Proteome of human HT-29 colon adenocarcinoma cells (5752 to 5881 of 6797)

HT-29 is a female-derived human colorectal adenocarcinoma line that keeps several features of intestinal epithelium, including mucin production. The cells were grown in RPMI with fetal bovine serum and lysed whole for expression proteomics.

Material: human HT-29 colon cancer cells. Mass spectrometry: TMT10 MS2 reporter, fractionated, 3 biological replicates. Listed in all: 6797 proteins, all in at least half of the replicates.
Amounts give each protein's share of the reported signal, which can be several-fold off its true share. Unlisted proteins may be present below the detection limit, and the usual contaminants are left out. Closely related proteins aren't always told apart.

{"rank": 5752, "symbol": "MMGT1", "protein_name": "ER membrane protein complex subunit 5", "amount (ppm)": 17}
{"rank": 5753, "symbol": "SUV39H2", "protein_name": "Histone-lysine N-methyltransferase SUV39H2", "amount (ppm)": 17}
{"rank": 5754, "symbol": "HSD17B11", "protein_name": "Estradiol 17-beta-dehydrogenase 11", "amount (ppm)": 17}
{"rank": 5755, "symbol": "PTPRS", "protein_name": "Receptor-type tyrosine-protein phosphatase S", "amount (ppm)": 17}
{"rank": 5756, "symbol": "CTSV", "protein_name": "Cathepsin L2", "amount (ppm)": 17}
{"rank": 5757, "symbol": "TRMT44", "protein_name": "Probable tRNA (uracil-O(2)-)-methyltransferase", "amount (ppm)": 17}
{"rank": 5758, "symbol": "NBR1", "protein_name": "Next to BRCA1 gene 1 protein", "amount (ppm)": 17}
{"rank": 5759, "symbol": "PIP4P1", "protein_name": "Type 1 phosphatidylinositol 4,5-bisphosphate 4-phosphatase", "amount (ppm)": 17}
{"rank": 5760, "symbol": "MFHAS1", "protein_name": "Malignant fibrous histiocytoma-amplified sequence 1", "amount (ppm)": 17}
{"rank": 5761, "symbol": "HDHD2", "protein_name": "Haloacid dehalogenase-like hydrolase domain-containing protein 2", "amount (ppm)": 17}
{"rank": 5762, "symbol": "SLC25A33/SLC25A36", "protein_name": "Solute carrier family 25 member 33", "amount (ppm)": 17}
{"rank": 5763, "symbol": "SLC43A1", "protein_name": "Large neutral amino acids transporter small subunit 3", "amount (ppm)": 17}
{"rank": 5764, "symbol": "SUOX", "protein_name": "Sulfite oxidase, mitochondrial", "amount (ppm)": 17}
{"rank": 5765, "symbol": "ZNF346", "protein_name": "Zinc finger protein 346", "amount (ppm)": 17}
{"rank": 5766, "symbol": "SUMO3", "protein_name": "Small ubiquitin-related modifier 3", "amount (ppm)": 17}
{"rank": 5767, "symbol": "CYB5R4", "protein_name": "Cytochrome b5 reductase 4", "amount (ppm)": 17}
{"rank": 5768, "symbol": "GBP2", "protein_name": "Guanylate-binding protein 2", "amount (ppm)": 17}
{"rank": 5769, "symbol": "DDA1", "protein_name": "DET1- and DDB1-associated protein 1", "amount (ppm)": 17}
{"rank": 5770, "symbol": "VPS39", "protein_name": "Vam6/Vps39-like protein", "amount (ppm)": 17}
{"rank": 5771, "symbol": "PIF1", "protein_name": "ATP-dependent DNA helicase PIF1", "amount (ppm)": 17}
{"rank": 5772, "symbol": "PANK1", "protein_name": "Pantothenate kinase 1", "amount (ppm)": 17}
{"rank": 5773, "symbol": "CCDC71", "protein_name": "Coiled-coil domain-containing protein 71", "amount (ppm)": 17}
{"rank": 5774, "symbol": "C1GALT1C1", "protein_name": "C1GALT1-specific chaperone 1", "amount (ppm)": 17}
{"rank": 5775, "symbol": "SNAPC3", "protein_name": "snRNA-activating protein complex subunit 3", "amount (ppm)": 17}
{"rank": 5776, "symbol": "UBE2B", "protein_name": "Ubiquitin-conjugating enzyme E2 B", "amount (ppm)": 17}
{"rank": 5777, "symbol": "UBXN2A", "protein_name": "UBX domain-containing protein 2A", "amount (ppm)": 17}
{"rank": 5778, "symbol": "KLC1", "protein_name": "Kinesin light chain 1", "amount (ppm)": 17}
{"rank": 5779, "symbol": "MICU2", "protein_name": "Calcium uptake protein 2, mitochondrial", "amount (ppm)": 17}
{"rank": 5780, "symbol": "MGST1", "protein_name": "Microsomal glutathione S-transferase 1", "amount (ppm)": 17}
{"rank": 5781, "symbol": "SIRT3", "protein_name": "NAD-dependent protein deacetylase sirtuin-3, mitochondrial", "amount (ppm)": 17}
{"rank": 5782, "symbol": "SLC30A9", "protein_name": "Proton-coupled zinc antiporter SLC30A9, mitochondrial", "amount (ppm)": 17}
{"rank": 5783, "symbol": "PHF1", "protein_name": "PHD finger protein 1", "amount (ppm)": 17}
{"rank": 5784, "symbol": "CHURC1", "protein_name": "Protein Churchill", "amount (ppm)": 17}
{"rank": 5785, "symbol": "RBFA", "protein_name": "Putative ribosome-binding factor A, mitochondrial", "amount (ppm)": 17}
{"rank": 5786, "symbol": "SLC25A32", "protein_name": "Solute carrier family 25 member 32", "amount (ppm)": 17}
{"rank": 5787, "symbol": "PRNP", "protein_name": "Major prion protein", "amount (ppm)": 17}
{"rank": 5788, "symbol": "TRAPPC9", "protein_name": "Trafficking protein particle complex subunit 9", "amount (ppm)": 17}
{"rank": 5789, "symbol": "ATG101", "protein_name": "Autophagy-related protein 101", "amount (ppm)": 17}
{"rank": 5790, "symbol": "MCRS1", "protein_name": "Microspherule protein 1", "amount (ppm)": 17}
{"rank": 5791, "symbol": "SS18", "protein_name": "Protein SSXT", "amount (ppm)": 17}
{"rank": 5792, "symbol": "PAN2", "protein_name": "PAN2-PAN3 deadenylation complex catalytic subunit PAN2", "amount (ppm)": 17}
{"rank": 5793, "symbol": "EPN2", "protein_name": "Epsin-2", "amount (ppm)": 17}
{"rank": 5794, "symbol": "WDR24", "protein_name": "GATOR2 complex protein WDR24", "amount (ppm)": 17}
{"rank": 5795, "symbol": "GXYLT1", "protein_name": "Glucoside xylosyltransferase 1", "amount (ppm)": 17}
{"rank": 5796, "symbol": "GPAT4", "protein_name": "Glycerol-3-phosphate acyltransferase 4", "amount (ppm)": 17}
{"rank": 5797, "symbol": "ZDHHC17", "protein_name": "Palmitoyltransferase ZDHHC17", "amount (ppm)": 17}
{"rank": 5798, "symbol": "KDM6A", "protein_name": "Lysine-specific demethylase 6A", "amount (ppm)": 17}
{"rank": 5799, "symbol": "GPBP1", "protein_name": "Vasculin", "amount (ppm)": 17}
{"rank": 5800, "symbol": "INTS14", "protein_name": "Integrator complex subunit 14", "amount (ppm)": 17}
{"rank": 5801, "symbol": "CADM4", "protein_name": "Cell adhesion molecule 4", "amount (ppm)": 16}
{"rank": 5802, "symbol": "SMYD5", "protein_name": "Protein-lysine N-trimethyltransferase SMYD5", "amount (ppm)": 16}
{"rank": 5803, "symbol": "DPP8", "protein_name": "Dipeptidyl peptidase 8", "amount (ppm)": 16}
{"rank": 5804, "symbol": "ZNF277", "protein_name": "Zinc finger protein 277", "amount (ppm)": 16}
{"rank": 5805, "symbol": "BORCS6", "protein_name": "BLOC-1-related complex subunit 6", "amount (ppm)": 16}
{"rank": 5806, "symbol": "DNASE2", "protein_name": "Deoxyribonuclease-2-alpha", "amount (ppm)": 16}
{"rank": 5807, "symbol": "TAP2", "protein_name": "Antigen peptide transporter 2", "amount (ppm)": 16}
{"rank": 5808, "symbol": "INO80E", "protein_name": "INO80 complex subunit E", "amount (ppm)": 16}
{"rank": 5809, "symbol": "WDR89", "protein_name": "WD repeat-containing protein 89", "amount (ppm)": 16}
{"rank": 5810, "symbol": "MRPS14", "protein_name": "Small ribosomal subunit protein uS14m", "amount (ppm)": 16}
{"rank": 5811, "symbol": "ASB3", "protein_name": "Ankyrin repeat and SOCS box protein 3", "amount (ppm)": 16}
{"rank": 5812, "symbol": "C6orf47", "protein_name": "Uncharacterized protein C6orf47", "amount (ppm)": 16}
{"rank": 5813, "symbol": "LTBP3", "protein_name": "Latent-transforming growth factor beta-binding protein 3", "amount (ppm)": 16}
{"rank": 5814, "symbol": "MTMR3", "protein_name": "Phosphatidylinositol-3,5-bisphosphate 3-phosphatase MTMR3", "amount (ppm)": 16}
{"rank": 5815, "symbol": "FNBP1", "protein_name": "Formin-binding protein 1", "amount (ppm)": 16}
{"rank": 5816, "symbol": "PDLIM2", "protein_name": "PDZ and LIM domain protein 2", "amount (ppm)": 16}
{"rank": 5817, "symbol": "ETV6", "protein_name": "Transcription factor ETV6", "amount (ppm)": 16}
{"rank": 5818, "symbol": "PDE5A", "protein_name": "cGMP-specific 3',5'-cyclic phosphodiesterase", "amount (ppm)": 16}
{"rank": 5819, "symbol": "PIPSL", "protein_name": "Putative PIP5K1A and PSMD4-like protein", "amount (ppm)": 16}
{"rank": 5820, "symbol": "CDC6", "protein_name": "Cell division control protein 6 homolog", "amount (ppm)": 16}
{"rank": 5821, "symbol": "PDK3", "protein_name": "[Pyruvate dehydrogenase (acetyl-transferring)] kinase isozyme 3, mitochondrial", "amount (ppm)": 16}
{"rank": 5822, "symbol": "XXYLT1", "protein_name": "Xyloside xylosyltransferase 1", "amount (ppm)": 16}
{"rank": 5823, "symbol": "TIMM8A", "protein_name": "Mitochondrial import inner membrane translocase subunit Tim8 A", "amount (ppm)": 16}
{"rank": 5824, "symbol": "FAAP100", "protein_name": "Fanconi anemia core complex-associated protein 100", "amount (ppm)": 16}
{"rank": 5825, "symbol": "BET1L", "protein_name": "BET1-like protein", "amount (ppm)": 16}
{"rank": 5826, "symbol": "MKRN1", "protein_name": "E3 ubiquitin-protein ligase makorin-1", "amount (ppm)": 16}
{"rank": 5827, "symbol": "FBXL20", "protein_name": "F-box/LRR-repeat protein 20", "amount (ppm)": 16}
{"rank": 5828, "symbol": "MGLL", "protein_name": "Monoglyceride lipase", "amount (ppm)": 16}
{"rank": 5829, "symbol": "EAPP", "protein_name": "E2F-associated phosphoprotein", "amount (ppm)": 16}
{"rank": 5830, "symbol": "PRKAR1B", "protein_name": "cAMP-dependent protein kinase type I-beta regulatory subunit", "amount (ppm)": 16}
{"rank": 5831, "symbol": "TMEM201", "protein_name": "Transmembrane protein 201", "amount (ppm)": 16}
{"rank": 5832, "symbol": "CAV1", "protein_name": "Caveolin-1", "amount (ppm)": 16}
{"rank": 5833, "symbol": "RBM41", "protein_name": "RNA-binding protein 41", "amount (ppm)": 16}
{"rank": 5834, "symbol": "NUDT16", "protein_name": "U8 snoRNA-decapping enzyme", "amount (ppm)": 16}
{"rank": 5835, "symbol": "RABIF", "protein_name": "Guanine nucleotide exchange factor MSS4", "amount (ppm)": 16}
{"rank": 5836, "symbol": "CCDC97", "protein_name": "Coiled-coil domain-containing protein 97", "amount (ppm)": 16}
{"rank": 5837, "symbol": "CDK14", "protein_name": "Cyclin-dependent kinase 14", "amount (ppm)": 16}
{"rank": 5838, "symbol": "MT-CO2", "protein_name": "Cytochrome c oxidase subunit 2", "amount (ppm)": 16}
{"rank": 5839, "symbol": "GEMIN8", "protein_name": "Gem-associated protein 8", "amount (ppm)": 16}
{"rank": 5840, "symbol": "AMMECR1", "protein_name": "Nuclear protein AMMECR1", "amount (ppm)": 16}
{"rank": 5841, "symbol": "MIF", "protein_name": "Macrophage migration inhibitory factor", "amount (ppm)": 16}
{"rank": 5842, "symbol": "PALB2", "protein_name": "Partner and localizer of BRCA2", "amount (ppm)": 16}
{"rank": 5843, "symbol": "ACP2", "protein_name": "Lysosomal acid phosphatase", "amount (ppm)": 16}
{"rank": 5844, "symbol": "NFATC2IP", "protein_name": "NFATC2-interacting protein", "amount (ppm)": 16}
{"rank": 5845, "symbol": "MTG2", "protein_name": "Mitochondrial ribosome-associated GTPase 2", "amount (ppm)": 16}
{"rank": 5846, "symbol": "RBM45", "protein_name": "RNA-binding protein 45", "amount (ppm)": 16}
{"rank": 5847, "symbol": "ARMCX5", "protein_name": "Armadillo repeat-containing X-linked protein 5", "amount (ppm)": 16}
{"rank": 5848, "symbol": "CDK2AP1/CDK2AP2", "protein_name": "Cyclin-dependent kinase 2-associated protein 1", "amount (ppm)": 16}
{"rank": 5849, "symbol": "MRPS10", "protein_name": "Small ribosomal subunit protein uS10m", "amount (ppm)": 16}
{"rank": 5850, "symbol": "DYNLL1", "protein_name": "Dynein light chain 1, cytoplasmic", "amount (ppm)": 16}
{"rank": 5851, "symbol": "RAB33B", "protein_name": "Ras-related protein Rab-33B", "amount (ppm)": 16}
{"rank": 5852, "symbol": "ZNF100", "protein_name": "Zinc finger protein 100", "amount (ppm)": 16}
{"rank": 5853, "symbol": "MED31", "protein_name": "Mediator of RNA polymerase II transcription subunit 31", "amount (ppm)": 16}
{"rank": 5854, "symbol": "L3MBTL3", "protein_name": "Lethal(3)malignant brain tumor-like protein 3", "amount (ppm)": 16}
{"rank": 5855, "symbol": "CARD19", "protein_name": "Caspase recruitment domain-containing protein 19", "amount (ppm)": 16}
{"rank": 5856, "symbol": "TRAPPC6B", "protein_name": "Trafficking protein particle complex subunit 6B", "amount (ppm)": 16}
{"rank": 5857, "symbol": "PRKAG1", "protein_name": "5'-AMP-activated protein kinase subunit gamma-1", "amount (ppm)": 16}
{"rank": 5858, "symbol": "CLTCL1", "protein_name": "Clathrin heavy chain 2", "amount (ppm)": 16}
{"rank": 5859, "symbol": "BCLAF3", "protein_name": "BCLAF1 and THRAP3 family member 3", "amount (ppm)": 16}
{"rank": 5860, "symbol": "MRPS11", "protein_name": "Small ribosomal subunit protein uS11m", "amount (ppm)": 16}
{"rank": 5861, "symbol": "COX11", "protein_name": "Cytochrome c oxidase assembly protein COX11, mitochondrial", "amount (ppm)": 16}
{"rank": 5862, "symbol": "BAD", "protein_name": "Bcl2-associated agonist of cell death", "amount (ppm)": 16}
{"rank": 5863, "symbol": "ZDHHC6", "protein_name": "Palmitoyltransferase ZDHHC6", "amount (ppm)": 16}
{"rank": 5864, "symbol": "MMAA", "protein_name": "Methylmalonic aciduria type A protein, mitochondrial", "amount (ppm)": 16}
{"rank": 5865, "symbol": "TSPAN6", "protein_name": "Tetraspanin-6", "amount (ppm)": 15}
{"rank": 5866, "symbol": "PPP3CB", "protein_name": "Serine/threonine-protein phosphatase 2B catalytic subunit beta isoform", "amount (ppm)": 15}
{"rank": 5867, "symbol": "TRAPPC6A", "protein_name": "Trafficking protein particle complex subunit 6A", "amount (ppm)": 15}
{"rank": 5868, "symbol": "EEF1AKMT1", "protein_name": "EEF1A lysine methyltransferase 1", "amount (ppm)": 15}
{"rank": 5869, "symbol": "CEP112", "protein_name": "Centrosomal protein of 112 kDa", "amount (ppm)": 15}
{"rank": 5870, "symbol": "PTPRA", "protein_name": "Receptor-type tyrosine-protein phosphatase alpha", "amount (ppm)": 15}
{"rank": 5871, "symbol": "ENG", "protein_name": "Endoglin", "amount (ppm)": 15}
{"rank": 5872, "symbol": "SGO2", "protein_name": "Shugoshin 2", "amount (ppm)": 15}
{"rank": 5873, "symbol": "PLCH1", "protein_name": "1-phosphatidylinositol 4,5-bisphosphate phosphodiesterase eta-1", "amount (ppm)": 15}
{"rank": 5874, "symbol": "ENPP4", "protein_name": "Bis(5'-adenosyl)-triphosphatase ENPP4", "amount (ppm)": 15}
{"rank": 5875, "symbol": "NDUFA6", "protein_name": "NADH dehydrogenase [ubiquinone] 1 alpha subcomplex subunit 6", "amount (ppm)": 15}
{"rank": 5876, "symbol": "CUL7", "protein_name": "Cullin-7", "amount (ppm)": 15}
{"rank": 5877, "symbol": "ZKSCAN8", "protein_name": "Zinc finger protein with KRAB and SCAN domains 8", "amount (ppm)": 15}
{"rank": 5878, "symbol": "ULBP3", "protein_name": "UL16-binding protein 3", "amount (ppm)": 15}
{"rank": 5879, "symbol": "TNFRSF1A", "protein_name": "Tumor necrosis factor receptor superfamily member 1A", "amount (ppm)": 15}
{"rank": 5880, "symbol": "ERAP2", "protein_name": "Endoplasmic reticulum aminopeptidase 2", "amount (ppm)": 15}
{"rank": 5881, "symbol": "METTL26", "protein_name": "Methyltransferase-like 26", "amount (ppm)": 15}